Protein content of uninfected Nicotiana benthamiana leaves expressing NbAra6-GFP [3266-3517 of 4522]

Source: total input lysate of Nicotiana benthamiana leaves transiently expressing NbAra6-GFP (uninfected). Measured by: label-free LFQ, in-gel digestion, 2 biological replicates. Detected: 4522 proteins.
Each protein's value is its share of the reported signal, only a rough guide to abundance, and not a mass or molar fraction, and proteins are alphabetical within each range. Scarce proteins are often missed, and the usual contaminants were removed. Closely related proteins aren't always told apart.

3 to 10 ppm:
* NbD000314.1 hexokinase-2, chloroplastic-like (XP_016497279.1)
* NbD000435.1 protein HUA2-LIKE 2-like (XP_019244440.1)
* NbD000719.1 V-type proton ATPase subunit d2-like (XP_019232887.1)
* NbD000915.1 protein TRIGALACTOSYLDIACYLGLYCEROL 3, chloroplastic isoform X2 (XP_009759750.1)
* NbD001515.1 brefeldin A-inhibited guanine nucleotide-exchange protein 5 (XP_019230739.1)
* NbD001699.1 uncharacterized protein LOC107809544 (XP_016489687.1)
* NbD001842.1 aspartic proteinase nepenthesin-2-like (XP_016440108.1)
* NbD001905.1 uncharacterized protein LOC109236510 (XP_019258249.1)
* NbD001930.1 nifU-like protein 4, mitochondrial (XP_016504742.1)
* NbD002047.1 eukaryotic translation initiation factor 5B-like (XP_019231755.1)
* NbD002242.1 acetylglutamate kinase, chloroplastic-like (XP_016482712.1)
* NbD002653.1 uncharacterized protein LOC104219443 (XP_009768436.1)
* NbD003085.1 Partial, dihydrolipoyllysine-residue succinyltransferase component of 2-oxoglutarate dehydrogenase complex 2, mitochondrial-like (XP_009766827.1)
* NbD003114.1 fatty acid hydroperoxide lyase, chloroplastic (XP_019239527.1)
* NbD003284.1 probable protein disulfide-isomerase A6 (XP_016486857.1)
* NbD003528.1 L-arabinokinase-like (XP_016438507.1)
* NbD003600.1 ATP-dependent Clp protease proteolytic subunit-related protein 3, chloroplastic (XP_009782460.1)
* NbD004050.1 actin-interacting protein 1-2-like (XP_019228530.1)
* NbD004680.1 uncharacterized protein LOC104240476 (XP_009793623.1)
* NbD004740.1 glutamate formimidoyltransferase-like (XP_016451835.1)
* NbD005053.1 citrate synthase, mitochondrial (XP_009793713.1)
* NbD005613.1 probable beta-D-xylosidase 7 (XP_009782574.1)
* NbD005634.1 uncharacterized protein LOC109212061 (XP_019231226.1)
* NbD005926.1 cell division protein FtsZ homolog 1, chloroplastic-like (XP_016509379.1)
* NbD006015.1 5-epi-aristolochene synthase-like (XP_016454399.1)
* NbD006122.1 dolichyl-diphosphooligosaccharide--protein glycosyltransferase subunit 1A (XP_019263119.1)
* NbD006351.1 uncharacterized protein LOC109226716 (XP_019247104.1)
* NbD006540.1 probable methionine--tRNA ligase (XP_016432406.1)
* NbD006886.1 alpha-soluble NSF attachment protein (XP_019225807.1)
* NbD007318.1 3-hydroxyisobutyryl-CoA hydrolase-like protein 1, mitochondrial isoform X1 (XP_016458176.1)
* NbD007369.1 protease Do-like 5, chloroplastic (XP_016452666.1)
* NbD007905.1 vacuolar protein sorting-associated protein 45 homolog isoform X1 (XP_018634274.1)
* NbD008073.1 calcium-transporting ATPase 2, plasma membrane-type-like (XP_019239253.1)
* NbD008716.1 Partial, D-xylose-proton symporter-like 2 isoform X1 (XP_009777280.1)
* NbD008719.1 ADP-ribosylation factor 1-like 2 (XP_019233557.1)
* NbD009286.1 probable methionine--tRNA ligase (XP_009779530.1)
* NbD009361.1 phototropin-1-like (XP_016436377.1)
* NbD009521.2 calcium-dependent protein kinase 5-like (XP_016516068.1)
* NbD009844.1 uncharacterized protein LOC109225799 (XP_019246127.1)
* NbD010144.1 uncharacterized protein LOC104107557 (XP_009614688.1)
* NbD010775.1 methylthioribose kinase (XP_009782521.1)
* NbD011510.1 replication protein A 32 kDa subunit A-like (XP_019236254.1)
* NbD012964.1 uncharacterized protein LOC107786773 (XP_016463767.1)
* NbD013026.1 thioredoxin reductase 2 (XP_009763795.1)
* NbD013612.1 outer envelope protein 80, chloroplastic (XP_019255556.1)
* NbD014168.1 probable inactive shikimate kinase like 2, chloroplastic (XP_019259378.1)
* NbD014190.1 uncharacterized protein LOC107793109 (XP_016470880.1)
* NbD014292.1 short-chain dehydrogenase TIC 32, chloroplastic-like (XP_016471809.1)
* NbD014335.1 glycine-rich protein 2 (XP_019232174.1)
* NbD015237.1 transcription elongation factor B polypeptide 1-like (XP_016512680.1)
* NbD015339.1 peptide methionine sulfoxide reductase B5-like (XP_019224621.1)
* NbD015467.1 RAN GTPase-activating protein 1-like (XP_016483569.1)
* NbD015511.1 staphylococcal nuclease domain-containing protein 1 isoform X2 (XP_009775778.1)
* NbD016028.1 rhodanese-like domain-containing protein 4A, chloroplastic (XP_019226289.1)
* NbD016142.1 aspartokinase 2, chloroplastic-like isoform X1 (XP_016501736.1)
* NbD016855.1 BRASSINOSTEROID INSENSITIVE 1-associated receptor kinase 1-like (XP_019230247.1)
* NbD016910.1 intracellular protein transport protein USO1 (XP_019247554.1)
* NbD017133.1 calmodulin-binding transcription activator 3-like isoform X1 (XP_016478076.1)
* NbD017157.1 uncharacterized protein LOC104220021 (XP_009769115.1)
* NbD018011.1 Partial, pantothenate kinase 1 (XP_009792509.1)
* NbD018105.1 EKC/KEOPS complex subunit TPRKB (XP_009772534.1)
* NbD019062.1 phospho-2-dehydro-3-deoxyheptonate aldolase 1, chloroplastic-like (XP_016465408.1)
* NbD019069.1 protein EXORDIUM-like (XP_019241663.1)
* NbD019269.1 xylulose kinase-like (XP_016434963.1)
* NbD019305.1 peptidyl-tRNA hydrolase ICT1, mitochondrial (XP_016511345.1)
* NbD019309.1 SNARE-interacting protein KEULE isoform X2 (XP_009764742.1)
* NbD019848.1 unnamed protein product (CAW56383.1)
* NbD019864.1 glucose-6-phosphate isomerase 1, chloroplastic (XP_019247939.1)
* NbD020056.1 rapid alkalinization factor-like (XP_019224751.1)
* NbD020341.1 peptidyl-prolyl cis-trans isomerase FKBP62-like (XP_019231273.1)
* NbD020520.1 ras-related protein RABC1 (XP_019250712.1)
* NbD020620.1 exocyst complex component SEC8 (XP_019248725.1)
* NbD020660.1 UDP-glycosyltransferase 71E1-like (XP_016498099.1)
* NbD020842.1 homocysteine S-methyltransferase 2-like (XP_016505685.1)
* NbD021005.1 L-ascorbate oxidase homolog (XP_019264061.1)
* NbD021026.1 uncharacterized protein LOC104239477 (XP_009792414.1)
* NbD021098.1 probable dolichyl-diphosphooligosaccharide--protein glycosyltransferase subunit 3B (XP_016435700.1)
* NbD021173.1 actin-97 (XP_019224788.1)
* NbD021405.1 probable aspartyl aminopeptidase (XP_019264480.1)
* NbD021829.1 uncharacterized protein At2g17340-like isoform X1 (XP_019261406.1)
* NbD022301.1 uncharacterized protein LOC104239327 (XP_009792237.1)
* NbD023194.1 serine/threonine-protein kinase STN7, chloroplastic isoform X1 (XP_009598196.1)
* NbD023517.1 AP-4 complex subunit sigma (XP_019252559.1)
* NbD023775.1 NADH dehydrogenase [ubiquinone] 1 alpha subcomplex subunit 9, mitochondrial (XP_019225724.1)
* NbD023817.1 3-oxoacyl-[acyl-carrier-protein] reductase FabG-like (XP_016453799.1)
* NbD023858.1 NADH dehydrogenase (ubiquinone) complex I, assembly factor 6 (XP_019226453.1)
* NbD023946.1 TIP41-like protein isoform X1 (XP_018624035.1)
* NbD024028.1 NADPH--cytochrome P450 reductase (XP_009786522.1)
* NbD024075.1 protein YIPF5 homolog (XP_019237918.1)
* NbD024101.1 uncharacterized protein LOC104219958 (XP_009769030.1)
* NbD024229.1 4-coumarate--CoA ligase 1 (XP_016482929.1)
* NbD024418.1 cell division topological specificity factor homolog, chloroplastic (XP_019266470.1)
* NbD024559.1 stress response protein NST1-like (XP_016492331.1)
* NbD024694.1 cysteine proteinase 3-like (XP_016450644.1)
* NbD025653.1 putative GDP-L-fucose synthase 2 (XP_019256103.1)
* NbD026472.1 protein MULTIPLE CHLOROPLAST DIVISION SITE 1-like, partial (XP_016510372.1)
* NbD026627.1 peroxidase 2-like (XP_009775854.1)
* NbD026733.1 iron-sulfur cluster assembly scaffold protein IscU-like (XP_016494220.1)
* NbD027331.1 aminopeptidase M1 (XP_009802370.1)
* NbD027491.1 50S ribosomal protein L19-like (XP_016481017.1)
* NbD027659.1 3-hydroxyisobutyryl-CoA hydrolase-like protein 3, mitochondrial isoform X2 (XP_019227671.1)
* NbD027786.1 proteinase inhibitor PSI-1.2-like (XP_009787056.1)
* NbD027804.1 uncharacterized protein LOC109227094 (XP_019247652.1)
* NbD027854.1 receptor-like protein kinase FERONIA (XP_009791682.1)
* NbD027965.1 protein phosphatase 2C 57 isoform X1 (XP_019251969.1)
* NbD029001.1 probable inactive purple acid phosphatase 2 (XP_019226714.1)
* NbD029368.1 lon protease homolog 1, mitochondrial-like (XP_009779505.1)
* NbD029573.1 uncharacterized protein LOC107793061 (XP_016470829.1)
* NbD029668.1 kiwellin-like (XP_016456932.1)
* NbD030017.1 uncharacterized protein LOC107786630 (XP_016463632.1)
* NbD030613.1 heterotrimeric G protein beta 2 subunit (ACR77529.1)
* NbD030712.1 ferredoxin-thioredoxin reductase catalytic chain, chloroplastic (XP_019227263.1)
* NbD030796.1 serine-threonine kinase receptor-associated protein-like (XP_019244902.1)
* NbD030920.1 bifunctional phosphatase IMPL2, chloroplastic (XP_009765041.1)
* NbD031013.1 DNA-binding protein DDB_G0278111-like isoform X1 (XP_016512066.1)
* NbD031251.1 uncharacterized protein LOC109235488 (XP_019257165.1)
* NbD031700.1 nuclear pore complex protein Nup50d (BAO49704.1)
* NbD031881.1 putative BPI/LBP family protein At1g04970 (XP_016494813.1)
* NbD031918.1 Partial, NADP-dependent malic enzyme, chloroplastic-like (XP_016483795.1)
* NbD032237.1 COP9 signalosome complex subunit 7 isoform X1 (XP_019244348.1)
* NbD032506.1 COP9 signalosome complex subunit 6a-like (XP_019225649.1)
* NbD032643.1 apoptosis inhibitor 5-like isoform X1 (XP_016473243.1)
* NbD032979.1 ATP-dependent zinc metalloprotease FTSH 10, mitochondrial-like isoform X1 (XP_019254753.1)
* NbD033770.1 folylpolyglutamate synthase-like isoform X1 (XP_016455273.1)
* NbD034677.1 H/ACA ribonucleoprotein complex subunit 2-like protein (XP_009798657.1)
* NbD036006.1 AP-2 complex subunit sigma (XP_019255738.1)
* NbD036075.1 calcium-transporting ATPase 4, endoplasmic reticulum-type-like (XP_019224158.1)
* NbD036346.1 caffeoyl-CoA O-methyltransferase 6 (XP_019258141.1)
* NbD036436.1 MICOS complex subunit MIC60 (XP_019262718.1)
* NbD036921.1 uncharacterized protein LOC109228459 (XP_019249093.1)
* NbD037351.1 uncharacterized protein LOC104236702 (XP_009788989.1)
* NbD037391.1 probable sucrose-phosphate synthase isoform X2 (XP_016435288.1)
* NbD037451.1 chaperone protein dnaJ 10-like isoform X1 (XP_019267496.1)
* NbD037782.1 SKP1-like protein (AKQ53344.1)
* NbD038132.1 subtilisin-like protease SBT1.2 (XP_009608768.1)
* NbD038135.1 nudix hydrolase 14, chloroplastic-like (XP_016479201.1)
* NbD038197.1 uncharacterized protein LOC109228168 (XP_019248890.1)
* NbD038809.1 DNA ligase 1 (XP_019249864.1)
* NbD039099.1 5-nucleotidase SurE-like isoform X1 (XP_016477698.1)
* NbD039733.1 uncharacterized protein LOC107764097 isoform X1 (XP_016438109.1)
* NbD039767.1 uracil phosphoribosyltransferase (XP_019250445.1)
* NbD039929.1 probable calcium-binding protein CML13 (XP_019245097.1)
* NbD040020.1 ribonuclease TUDOR 1-like (XP_019263136.1)
* NbD040072.1 psbP domain-containing protein 1, chloroplastic-like (XP_016468910.1)
* NbD040178.1 apocytochrome b (mitochondrion) (YP_173366.1)
* NbD040751.1 uncharacterized protein LOC109223488 (XP_019243362.1)
* NbD041115.1 vacuolar-sorting receptor 3-like (XP_019251853.1)
* NbD041356.1 N-alpha-acetyltransferase 16, NatA auxiliary subunit (XP_009802987.1)
* NbD041694.1 nudix hydrolase 26, chloroplastic-like (XP_016469508.1)
* NbD042113.1 signal recognition particle 9 kDa protein (XP_016470882.1)
* NbD042343.1 60S ribosomal protein L18a (XP_019247951.1)
* NbD042372.1 carboxymethylenebutenolidase homolog (XP_016435112.1)
* NbD042739.1 outer envelope protein 64, chloroplastic (XP_019224520.1)
* NbD042792.1 aldose 1-epimerase (XP_016481568.1)
* NbD042841.1 50S ribosomal protein L17-like (XP_016501358.1)
* NbD043297.1 eukaryotic peptide chain release factor subunit 1-3 (XP_019266024.1)
* NbD043797.1 mannosylglycoprotein endo-beta-mannosidase isoform X1 (XP_019228810.1)
* NbD043904.1 dihydrolipoyllysine-residue acetyltransferase component 2 of pyruvate dehydrogenase complex, mitochondrial-like isoform X1 (XP_009795179.1)
* NbD044387.1 delta-1-pyrroline-5-carboxylate synthase isoform X1 (XP_016452142.1)
* NbD044573.1 UDP-glucose 6-dehydrogenase 3-like (XP_016446095.1)
* NbD045241.1 manganese-dependent ADP-ribose/CDP-alcohol diphosphatase-like (XP_019227389.1)
* NbD045394.1 probable alpha,alpha-trehalose-phosphate synthase
* NbD045874.1 syntaxin-132-like (XP_009797379.1)
* NbD045903.1 uncharacterized protein LOC109244486 isoform X1 (XP_019267128.1)
* NbD046127.1 protein TRIGALACTOSYLDIACYLGLYCEROL 4, chloroplastic (XP_019245132.1)
* NbD046130.1 ras-related protein RABH1b-like (XP_019260931.1)
* NbD046627.1 carbamoyl-phosphate synthase small chain, chloroplastic (XP_019230362.1)
* NbD046846.1 uncharacterized protein LOC104232049 (XP_009783442.1)
* NbD046975.1 metal transporter Nramp3-like (XP_019228309.1)
* NbD047015.1 uncharacterized protein LOC109211571 (XP_019230664.1)
* NbD047436.1 nucleosome assembly protein 1 (XP_016500284.1)
* NbD047532.1 endoglucanase 6-like (XP_009764063.1)
* NbD047628.1 OTU domain-containing protein 6B-like (XP_019228124.1)
* NbD047927.1 protein GrpE-like (XP_016503896.1)
* NbD048222.1 GDSL esterase/lipase At1g29670-like (XP_019243544.1)
* NbD048223.1 GDSL esterase/lipase At5g45670-like (XP_019235371.1)
* NbD048411.1 pheophytinase, chloroplastic (XP_019257432.1)
* NbD048413.1 peroxidase P7-like (XP_016498268.1)
* NbD048771.1 uncharacterized protein LOC104217986 (XP_009766664.1)
* NbD048851.1 catalase isozyme 3-like (XP_019225546.1)
* NbD049005.1 cytochrome b5 isoform A-like (XP_009796904.1)
* NbD049132.1 FGGY carbohydrate kinase domain-containing protein-like (XP_016489398.1)
* NbD049559.1 elicitor-responsive protein 1-like isoform X1 (XP_016444780.1)
* NbD049626.1 uncharacterized protein LOC104119501 (XP_009629317.1)
* NbD049682.1 glutamine--tRNA ligase (XP_019256816.1)
* NbD049748.1 phospholipase D delta-like isoform X1 (XP_009788032.1)
* NbD050073.1 probable ADP-ribosylation factor GTPase-activating protein AGD8 (XP_016462440.1)
* NbD050359.1 sorting and assembly machinery component 50 homolog B-like (XP_019262795.1)
* NbD050987.1 external alternative NAD(P)H-ubiquinone oxidoreductase B1, mitochondrial (XP_019267281.1)
* NbD051479.1 ras-related protein Rab11D (XP_019264623.1)
* NbD051487.1 putative MO25-like protein At5g47540 (XP_009628562.1)
* NbD051841.1 Partial, AT-hook motif nuclear-localized protein 14-like (XP_016512844.1)
* NbD051944.1 uncharacterized protein LOC107773151 (XP_016448086.1)
* NbD052067.1 Partial, pyruvate kinase isozyme A, chloroplastic (XP_009795971.1)
* NbD052257.1 macro domain-containing protein VPA0103-like isoform X2 (XP_016484050.1)
* NbD052738.1 asparagine--tRNA ligase, cytoplasmic 1-like (XP_019254780.1)
* NbD052796.1 adenylate kinase 4-like isoform X1 (XP_019235071.1)
* NbD053078.1 plasminogen activator inhibitor 1 RNA-binding protein-like isoform X1 (XP_016470957.1)
* NbD053230.1 uncharacterized protein LOC109234222 (XP_019255655.1)
* NbE03053680.1 ADP-ribosylation factor 2-like (XP_019236851.1)
* NbE03053685.1 probable inactive receptor kinase RLK902 (XP_009797253.1)
* NbE03053920.1 RNA-binding protein 39 isoform X1 (XP_009608714.1)
* NbE03053937.1 translation factor GUF1 homolog, chloroplastic (XP_009800810.1)
* NbE03054089.1 (S)-coclaurine N-methyltransferase-like (XP_019256968.1)
* NbE03054550.1 uncharacterized protein LOC107779462 (XP_016455392.1)
* NbE03055316.1 pyruvate dehydrogenase (acetyl-transferring) kinase, mitochondrial-like (XP_016477213.1)
* NbE03055340.1 acetolactate synthase small subunit 1, chloroplastic-like (XP_019247229.1)
* NbE03055418.1 actin (XP_019265019.1)
* NbE03055628.1 chlorophyll a-b binding protein 40, chloroplastic-like (XP_009795316.1)
* NbE03055797.1 ADP-ribosylation factor-like protein 8a (XP_019261810.1)
* NbE03055876.1 ruvB-like 2 (XP_016479580.1)
* NbE03056821.1 probable inactive receptor kinase At1g48480 (XP_019243992.1)
* NbE03056897.1 DNA-binding protein SMUBP-2 (XP_009771939.1)
* NbE03057670.1 protein disulfide-isomerase-like (XP_019231449.1)
* NbE03058118.1 dihydroxy-acid dehydratase, chloroplastic (XP_019249905.1)
* NbE03058602.1 FRIGIDA-like protein 3 (XP_019236488.1)
* NbE03059100.1 inositol monophosphatase 3 (XP_019225496.1)
* NbE03059720.1 serine/threonine-protein phosphatase PP1 isozyme 1-like (XP_016436393.1)
* NbE03059859.1 blue copper protein-like (XP_019234792.1)
* NbE03059862.1 probable mitochondrial chaperone BCS1-B (XP_009774172.1)
* NbE03060182.1 protein YLS9-like (XP_019265430.1)
* NbE03060328.1 luminal-binding protein 4 (XP_019228921.1)
* NbE03060360.1 HSP-interacting protein (XP_019224599.1)
* NbE03061019.1 probable calcium-binding protein CML49 (XP_016508614.1)
* NbE03061451.1 RNA-binding protein CP33, chloroplastic-like (XP_016515633.1)
* NbE05063035.1 protein TIC 22, chloroplastic-like (XP_016478494.1)
* NbE05063845.1 UMP-CMP kinase (XP_019262823.1)
* NbE05064260.1 xanthine dehydrogenase 1-like isoform X1 (XP_016435976.1)
* NbE05064793.1 glutathione synthetase, chloroplastic isoform X1 (XP_019241217.1)
* NbE05065523.1 dolichyl-diphosphooligosaccharide--protein glycosyltransferase subunit DAD1 (XP_019231372.1)
* NbE05067120.1 AP-1 complex subunit gamma-2-like isoform X1 (XP_016491052.1)
* NbE05067955.1 protein disulfide isomerase-like 2-3 (XP_019249358.1)
* NbE05068078.1 NAD(P)H-quinone oxidoreductase subunit S, chloroplastic-like (XP_016515802.1)
* NbE05068255.1 L-galactono-1,4-lactone dehydrogenase, mitochondrial (XP_019254343.1)
* NbE05068316.1 dihydrolipoyllysine-residue acetyltransferase component 5 of pyruvate dehydrogenase complex, chloroplastic (XP_009792010.1)
* NbE05068466.1 pyruvate kinase isozyme A, chloroplastic-like (XP_019239077.1)
* NbE05068470.1 uncharacterized protein LOC107761402 isoform X1 (XP_016435113.1)
* NbE05068854.1 RNA polymerase beta subunit (plastid) (NP_054487.1)
* NbE44069535.1 actin-104-like (XP_016514555.1)
* NbE44069645.1 NPL4-like protein 1 (XP_016443158.1)
* NbE44070076.1 thiol-disulfide oxidoreductase LTO1 (XP_019233731.1)
* NbE44071076.1 protein TPLATE (XP_009757904.1)
* NbE44071409.1 cell division protein FtsZ homolog 2-2, chloroplastic-like (XP_019238887.1)
* NbE44072252.1 SUMO-activating enzyme subunit 1B-1-like (XP_016452215.1)
* NbE44072667.1 zinc finger protein GIS2-like isoform X1 (XP_019254828.1)
* NbE44072842.1 omega-amidase,chloroplastic isoform X2 (XP_009759046.1)
* NbE44073657.1 ribosomal protein L25 (ABP88855.1)
* NbE44073965.1 zinc phosphodiesterase ELAC protein 2-like (XP_016462607.1)
* NbE44073977.1 molybdate transporter 2-like (XP_016452591.1)
* NbE44074110.1 probable serine/threonine-protein kinase DDB_G0291350 (XP_016477466.1)
* NbE44074440.1 FAM10 family protein At4g22670-like (XP_016460760.1)
* NbE44074537.1 5-epi-aristolochene synthase (BAR94037.1)